## Mus musculus Myo1h (Unconventional myosin-Ih)

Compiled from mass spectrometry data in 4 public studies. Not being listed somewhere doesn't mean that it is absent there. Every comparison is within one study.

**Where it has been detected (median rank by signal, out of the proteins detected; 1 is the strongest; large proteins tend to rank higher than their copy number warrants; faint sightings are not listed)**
* cortical GFP-negative cells	#650 of 4700 (1 study)
* femur	#2300 of 6200 (1 study)
* kidney	#4000 of 7300 (2 studies, 3800 to 4300)

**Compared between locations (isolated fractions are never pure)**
* Mus musculus; GFP-positive interneurons vs GFP-negative cells, both sham: 3.8× lower (n=6)